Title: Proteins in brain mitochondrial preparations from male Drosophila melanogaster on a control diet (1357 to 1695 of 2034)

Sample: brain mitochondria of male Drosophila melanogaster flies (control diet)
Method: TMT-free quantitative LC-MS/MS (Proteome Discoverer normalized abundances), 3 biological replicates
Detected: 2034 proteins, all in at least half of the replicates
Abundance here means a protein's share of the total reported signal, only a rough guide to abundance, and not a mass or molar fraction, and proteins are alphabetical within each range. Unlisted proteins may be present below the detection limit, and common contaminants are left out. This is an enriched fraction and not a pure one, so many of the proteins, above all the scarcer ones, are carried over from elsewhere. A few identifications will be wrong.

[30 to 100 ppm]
5PtaseI (isoform G); ABCB7 (ATP binding cassette subfamily B member 7, isoform A); ACSL1 (Long-chain-fatty-acid--CoA ligase); Adar (Adenosine deaminase acting on RNA, isoform Q); AdSL (Adenylosuccinate lyase); AGBE (1,4-alpha-glucan branching enzyme); AGO1 (Argonaute-1, isoform A); AIF (Putative apoptosis-inducing factor 1, mitochondrial); AIMP1 (AaRS-interacting multifunctional protein 1); alpha-Est7 (Carboxylic ester hydrolase); alpha-PheRS (Phenylalanine--tRNA ligase alpha subunit); Ama (isoform B); anon-35F/36A (NIF3-like protein 1); anon-WO0118547.141 (Uncharacterized protein, isoform A); anon-WO02059370.13 (Carboxypeptidase); anon2A5 (RE28913p); AnxB11 (Annexin B11).
AP-1mu (Adaptor protein complex 1, mu subunit); ArgRS (Probable arginine--tRNA ligase, cytoplasmic); Arpc3A (Actin-related protein 2/3 complex subunit 3); Arpc5 (Actin-related protein 2/3 complex subunit 5); Asator (isoform D); B7YZL3 (Uncharacterized protein, isoform T); BcDNA:RE30174 (CG16985 protein); bero (UPAR/Ly6 domain-containing protein bero); BEST:LD29996 (GH21273p); bif (Bifocal, isoform F); bun (Protein bunched, class 2/F/G isoform); CalpA (Calpain-A, isoform D); CAP (isoform X); Cdc5 (Cell division cycle 5, isoform A); Cdk5 (Cyclin-dependent kinase 5 homolog); CG10417 (Probable protein phosphatase CG10417); CG10977 (AT14559p).
CG11005 (Trichohyalin); CG11007 (Thioredoxin-related transmembrane protein 2 homolog); CG13818 (Uncharacterized protein, isoform E); CG16760 (Inosine phosphorylase); CG2159 (GH16843p); CG2200 (Probable alpha-aspartyl dipeptidase); CG30022;CG30023 (Persulfide dioxygenase ETHE1, mitochondrial); CG31188 (procollagen-proline 4-dioxygenase); CG32486 (Zinc finger TRAF-type-containing protein 1 homolog); CG5566 (Uncharacterized protein, isoform C); CG6448 (Uncharacterized protein, isoform K); cg6961 (LD35981p); CG7611 (WD repeat-containing protein 26 homolog); CG8745 (Alanine--glyoxylate aminotransferase 2-like); CG8858 (Proteasome-associated protein ECM29 homolog); CG8891 (Inosine triphosphate pyrophosphatase); CG9338 (UPAR/Ly6 domain-containing protein CG9338).
CkIalpha (Casein kinase I isoform alpha); Cow (Carrier of wingless, isoform E); Cpsf6 (Cleavage and polyadenylation specificity factor subunit 6); CPT2 (Carnitine palmitoyltransferase 2); CRAT (Carnitine O-Acetyl-Transferase, isoform A); CSN3 (COP9 signalosome complex subunit 3); CSN5 (COP9 signalosome complex subunit 5); CSN6 (COP9 signalosome complex subunit 6); CSN7 (COP9 signalosome complex subunit 7); CstF64 (Cleavage stimulation factor 64 kD subunit); CT35363 (Neural cell adhesion molecule 2); Cul2 (Cullin 2, isoform A); Cyp28a5 (Probable cytochrome P450 28a5); Cyt-b5-r (Cytochrome b5-related protein); D2hgdh (D-2-hydroxyglutarate dehydrogenase, mitochondrial); deltaCOP (Coatomer subunit delta); Dg (Alpha-dystroglycan).
Dhod (Dihydroorotate dehydrogenase (quinone), mitochondrial); Dip-C (Dipeptidase C, isoform A); Dmel\CG10062 (FXNA-like protease); Dmel\CG11474 (Sugar phosphate phosphatase); Dmel\CG12531 (Uncharacterized protein, isoform A); Dmel\CG14275 (GEO08095p1); Dmel\CG1578 (ATP-binding domain-containing protein 4); Dmel\CG17493 (Uncharacterized protein, isoform B); Dmel\CG17597 (propanoyl-CoA C-acyltransferase); Dmel\CG1764 (Dimethylargininase); Dmel\CG18528 (RE57978p); Dmel\CG1983 (Pyridoxal phosphate homeostasis protein); Dmel\CG2082 (Uncharacterized protein, isoform A); Dmel\CG2246 (GH23275p); Dmel\CG2915 (Zinc carboxypeptidase A 1); Dmel\CG3860 (Oxysterol-binding protein); Dmel\CG3999 (Glycine cleavage system P protein).
Dmel\CG43066 (Transporter); Dmel\CG5554 (Thioredoxin-related transmembrane protein 1); Dmel\CG5746 (RH13835p); Dmel\CG5758 (FI05614p); Dmel\CG5793 (oxaloacetate tautomerase); Dmel\CG5958 (MIP26555p1); Dmel\CG7789 (3'(2'),5'-bisphosphate nucleotidase 1); Dmel\CG8132 (omega-amidase); Dmel\CG8839 (LD05247p); DmRH27 (RNA helicase); dnc (3',5'-cyclic-AMP phosphodiesterase); dock (SH2/SH3 adapter protein dreadlocks); Ect3 (Beta-galactosidase); eIF2beta (Eukaryotic translation initiation factor 2 subunit 2); eIF3h (Eukaryotic translation initiation factor 3 subunit H); eIF3m (Eukaryotic translation initiation factor 3 subunit M); eIF5 (Eukaryotic translation initiation factor 5).
ens (Ensconsin, isoform F); Esyt2 (Extended synaptotagmin-like protein 2, isoform C); faf (Probable ubiquitin carboxyl-terminal hydrolase FAF); Fbp1 (Fat-body protein 1); GABA-B-R1 (IP03705p); GABA-B-R2 (Metabotropic GABA-B receptor subtype 2, isoform C); galectin (Galectin); gammaCOP (Coatomer subunit gamma); Gar1 (H/ACA ribonucleoprotein complex subunit 1); GckIII (non-specific serine/threonine protein kinase); Gel (Gelsolin); GlnRS (Probable glutamine--tRNA ligase); Glo1 (Glyoxalase I); Gnmt (Glycine N-methyltransferase); Gprk1 (G protein-coupled receptor kinase 1); GstD2 (Glutathione S-transferase D2); GstE9 (Glutathione S transferase E9).
Hacl (2-hydroxyacyl-CoA lyase); Hcf (Host cell factor); HDAC1 (Histone deacetylase HDAC1); hfp (Poly(U)-binding-splicing factor hfp); Hou (Houki); IMPPP (Immune-induced peptides); iPLA2-VIA (Calcium-independent phospholipase A2 VIA, isoform B); IscU (Iron-sulfur cluster assembly enzyme IscU); Iswi (Chromatin-remodeling complex ATPase chain Iswi); jar (Myosin heavy chain 95F); kairos (GH13094p); koi (Klaroid protein); Kyat (Cysteine-S-conjugate beta-lyase 2); l(1)G0320 (Signal sequence receptor subunit alpha); Larp4B (La-related protein Larp4B); Liprin-gamma (isoform C); Lis-1 (Lissencephaly-1 homolog).
Lrp4 (LDL receptor related protein 4, isoform B); LysRS (Lysine--tRNA ligase); MagR (Iron-sulfur cluster assembly 1 homolog, mitochondrial); Map60 (LD02709p); mbf1 (Multiprotein bridging factor 1, isoform E); Mia40 (GEO12235p1); mindy3 (Ubiquitin carboxyl-terminal hydrolase MINDY-3 homolog); Mkk4 (MAP kinase kinase 4, isoform A); Mlc-c (Myosin light chain cytoplasmic, isoform B); Mlc1 (Myosin light chain alkali); mRpL15 (39S ribosomal protein L15, mitochondrial); mRpL37 (Large ribosomal subunit protein mL37); mRpS23 (Mitochondrial ribosomal protein S23); mtSSB (Single-stranded DNA-binding protein, mitochondrial); mub (Mushroom-body expressed, isoform G); Nmt (Glycylpeptide N-tetradecanoyltransferase); Nop60B (H/ACA ribonucleoprotein complex subunit 4).
Npc2a (NPC intracellular cholesterol transporter 2 homolog a); Nplp1 (Neuropeptide-like 1, isoform C); Nt5c (FI20020p1); nudC (Nuclear migration protein nudC); Osbp (Oxysterol-binding protein); Ote (Otefin); p24-2 (LP01981p); p38b (Mitogen-activated protein kinase p38b); Pax (isoform F); PCB (Pyruvate carboxylase); PCNA2 (Proliferating cell nuclear antigen 2); Pdp (GM14286p); Pfdn5 (Probable prefoldin subunit 5); Pfdn6 (Probable prefoldin subunit 6); Pgam5 (Serine/threonine-protein phosphatase Pgam5, mitochondrial); Phm (Peptidylglycine alpha-hydroxylating monooxygenase); pic (DNA damage-binding protein 1).
pins (LD33695p); Pmi (Transmembrane protein 11 homolog, mitochondrial); Pmm2 (Phosphomannomutase); poe (Protein purity of essence); PpD3 (Protein-serine/threonine phosphatase); Proc (Proctolin); Rab14 (Ras-related protein Rab-14); Rab18 (GH11193p); Rae1 (Protein Rae1); rdgC (Serine/threonine-protein phosphatase with EF-hands); rept (RuvB-like helicase 2); retinin (Retinin); RhoGAP93B (Rho GTPase-activating protein 39); rngo (AT13091p); Rpe (Ribulose-phosphate 3-epimerase); santa-maria (Scavenger receptor acting in neural tissue and majority of rhodopsin is absent, isoform A); SCaMC.
scf (Reticulocalbin-3); Scox (AT19154p); SelR (Methionine-R-sulfoxide reductase B1); Sema1a (Semaphorin 1a, isoform G); Sep15 (CG7484 protein); shv (DnaJ homolog shv); sicily (NADH dehydrogenase (ubiquinone) complex I, assembly factor 6 homolog); sky (GTPase-activating protein skywalker); Slh (Protein sly1 homolog); smog (Smog, isoform C); Snap29 (LD03592p); Snx27 (LD13361p); Snx3 (Sorting nexin-3); sosie (RE05274p); spab (Space blanket); spidey (RH59310p); Sply (Sphingosine-1-phosphate lyase).
Srp72 (Signal recognition particle subunit SRP72); su(r) (Dihydropyrimidine dehydrogenase); Sur-8 (isoform E); swm (Second mitotic wave missing, isoform C); Syb (Synaptobrevin); Syn1 (IP02644p); Syt4 (FI18813p1); TER94 (Transitional endoplasmic reticulum ATPase TER94); Tim9a (Mitochondrial import inner membrane translocase subunit Tim9); TM9SF4 (Transmembrane 9 superfamily member); Tsf2 (Transferrin 2); TSG101 (Tumor suppressor protein 101); Ttd14 (TRPL translocation defect 14, isoform C); tty (Protein tweety); twf (Twinfilin); U2af50 (U2 snRNP auxiliary factor large subunit); Ufm1 (Ubiquitin-fold modifier 1).
Unc-115a (Uncoordinated 115a, isoform F); Vha100-2 (V-type proton ATPase subunit a); vnc (N-terminal amino-acid N(alpha)-acetyltransferase NatA); Vps35 (Vacuolar protein sorting-associated protein 35); Vta1 (Vacuolar protein sorting-associated protein VTA1 homolog); Wbp2 (WW domain binding protein 2, isoform E); Wdfy2 (LD41958p); woc (Without children, isoform B); wupA (Troponin I); Yp2 (Vitellogenin-2).

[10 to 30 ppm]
128up (Guanylate binding protein 128up); AANATL7 (Arylalkylamine N-acetyltransferase-like 7, isoform A); Acox1 (Acyl-coenzyme A oxidase 1); Adk2 (Adenosine kinase); anon-EST:fe1H12 (LD31969p); anon-EST:fe2C9 (Uncharacterized protein, isoform D); anon-EST:Posey268 (RE33981p); anon-WO0118547.367 (3-oxoacyl-[acyl-carrier-protein] synthase); anon-WO02059370.23 (RE58324p); AP-1gamma (AP-1 complex subunit gamma); Bap111 (Brahma associated protein 111kD); BcDNA:RE63412 (E2 ubiquitin-conjugating enzyme); BG:DS09217.4 (Leucine carboxyl methyltransferase 1); blp (Mitochondrial import inner membrane translocase subunit Tim16); brm (Brahma, isoform E); Brr2 (U5 small nuclear ribonucleoprotein 200 kDa helicase); CalpB (Calpain-B); Ccp84Ae (Ccp84Ae); cg (Combgap, isoform L).
CG15207 (Uncharacterized protein, isoform B); cg16820 (GH15921p); CG32920 (RE23139p1); CG8635 (Zinc finger CCCH domain-containing protein 15 homolog); CG9545 (LP11564p); Cip4 (Cdc42-interacting protein 4, isoform B); clone (BCL2-associated athanogene 6); Ctl1 (Choline transporter-like 1); dare (NADPH:adrenodoxin oxidoreductase, mitochondrial); Dmel\CG10512 (Uncharacterized protein, isoform A); Dmel\CG1105 (LD44267p); Dmel\CG11771 (LD37516p); Dmel\CG11980 (RE51612p); Dmel\CG13047 (Cuticle protein 16.5); Dmel\CG1561 (CHK domain-containing protein); Dmel\CG34228 (HDC05827); Dmel\CG43346 (LD39232p2); Dmel\CG5653 (Amino_oxidase domain-containing protein); Dmel\CG6178 (Luciferin 4-monooxygenase).
Dmel\CG6356 (FI05810p); Dmel\CG7135 (CHK domain-containing protein); Dmel\CG9752 (Queuosine salvage protein); dsh (Segment polarity protein dishevelled); dYOD1 (Ubiquitin thioesterase OTU1); E(bx) (Enhancer of bithorax, isoform H); EMC2A (ER membrane protein complex subunit 2A, isoform A); Fis1 (Mitochondrial fission 1 protein); Gal (Acid beta-galactosidase); GstE11 (Glutathione S transferase E11, isoform A); GstE13 (Glutathione S transferase E13, isoform A); Hyccin (GH21176p); Idgf2 (Chitinase-like protein Idgf2); IleRS (Isoleucyl-tRNA synthetase); Itpr (Inositol 1,4,5-trisphosphate receptor); kuk (Kugelkern, isoform A); l(2)tid (DnaJ homolog l(2)tid, mitochondrial); Lasp (LIM and SH3 domain protein Lasp); LeuRS (Leucyl-tRNA synthetase).
loaf (Lost and found, isoform C); Moca-cyp (isoform A); mop (Myopic); mRpL14 (60S ribosomal protein L23); mRpS28 (FI07234p); mRpS34 (Mitochondrial ribosomal protein S34); Naxd (ATP-dependent (S)-NAD(P)H-hydrate dehydratase); Ndae1 (Anion exchange protein); Nubpl (Iron-sulfur cluster transfer protein Nubpl); Nup62 (Nuclear pore glycoprotein p62); p115 (General vesicular transport factor p115); Pdk ([Pyruvate dehydrogenase (acetyl-transferring)] kinase, mitochondrial); Pfrx (6-phosphofructo-2-kinase); POLDIP2 (Polymerase (DNA-directed), delta interacting protein 2, isoform B); Polr2A (DNA-directed RNA polymerase II subunit RPB1); PP2C (GM14138p); ppl (Glycine cleavage system H protein, mitochondrial); prod (Regulatory protein zeste); Prp31 (Pre-mRNA-processing factor 31).
Ptp69D (Tyrosine-protein phosphatase 69D); pyd3 (Beta-alanine synthase); RanBPM (Ran-binding protein M, isoform G); Ras64B (Ras-like protein 2); Rbp1 (RNA-binding protein 1); Rgk3 (Rad, Gem/Kir family member 3, isoform E); RhoGAP1A (Rho GTPase activating protein at 1A, isoform E); Saf-B (Scaffold attachment factor B, isoform B); Sec24AB (Secretory 24AB, isoform A); SelT (Thioredoxin reductase-like selenoprotein T homolog CG3887); Septin1 (Septin-1); SF1 (Branchpoint-bridging protein); Sf3a1 (Splicing factor 3A subunit 1); Sgip1 (AT02057p); Shal (Potassium voltage-gated channel protein Shal); shg (DE-cadherin); Sord2 (Sorbitol dehydrogenase); Spn88Ea (Serine protease inhibitor 88Ea); Spt5 (Transcription elongation factor SPT5).
stmA (Protein EFR3 homolog cmp44E); Swip-1 (EF-hand domain-containing protein D2 homolog); syd (JNK-interacting protein 3); Tao (Serine/threonine-protein kinase Tao); Tim23 (SD19278p); tmn (RE20510p); Trl (Trithorax-like, isoform K); Txl (AT08565p); Ufd1 (Ubiquitin fusion degradation protein 1 homolog); vlc (LD44824p); Vti1a (LD27967p); wrapper (GH03113p); Wsck (Putative inactive tyrosine-protein kinase Wsck).